# Vitis vinifera Photosystem II CP43 reaction center protein (psbC) [Q0ZJ24]

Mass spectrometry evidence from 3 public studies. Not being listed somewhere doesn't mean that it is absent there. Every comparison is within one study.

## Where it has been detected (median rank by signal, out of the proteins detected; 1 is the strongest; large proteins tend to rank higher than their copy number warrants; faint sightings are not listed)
* young leaf (Vitis vinifera with Grapevine red blotch virus)	#7 of 2400 (1 study)
* young leaf	#9 of 2400 (1 study)
* leaf (Vitis vinifera with Grapevine red blotch virus)	#16 of 3000 (1 study)
* leaf petiole	#21 of 3900 (1 study)
* leaf	#21 of 2900 (1 study)
* leaf petiole (Vitis vinifera with Grapevine red blotch virus)	#26 of 4000 (1 study)
* berry mesocarp	#32 of 1400 (1 study)
* berry skin	#40 of 1000 (1 study)
* berry skin (Vitis vinifera with Vitis berlandieri with Vitis riparia)	#61 of 1000 (1 study)
* berry skin (Vitis vinifera with Vitis labrusca)	#95 of 820 (1 study)

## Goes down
* post-veraison vs pre-veraison [berry mesocarp of Niagara Rosada grapevine]: 4.4× (n=3)
* post-veraison vs veraison [berry mesocarp of Niagara Rosada grapevine]: 4.5× (n=3)